Title: Alpha-dioxygenase PIOX (PIOX), Oryza sativa [Q2QRV3]

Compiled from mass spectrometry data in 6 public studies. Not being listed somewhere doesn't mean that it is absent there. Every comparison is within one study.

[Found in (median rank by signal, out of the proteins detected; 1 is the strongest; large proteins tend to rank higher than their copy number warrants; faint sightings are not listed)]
- leaf  no. 820 of 7500 (3 studies, 620 to 1400)
- leaf (Oryza sativa with Magnaporthe oryzae)  no. 510 of 2300 (1 study)
- seedling  no. 750 of 4200 (1 study)
- shoot  no. 1600 of 4300 (1 study)
- shoot (Oryza sativa with Rhizoctonia solani)  no. 1800 of 4300 (1 study)

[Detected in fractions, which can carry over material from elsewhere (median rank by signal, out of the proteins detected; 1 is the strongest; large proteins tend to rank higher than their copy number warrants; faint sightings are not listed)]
- shoot, extracellular vesicles (Oryza sativa with Rhizoctonia solani)  no. 120 of 3300 (1 study)
- shoot, extracellular vesicles  no. 240 of 3900 (1 study)
- leaf, plasma membrane  no. 280 of 2000 (1 study)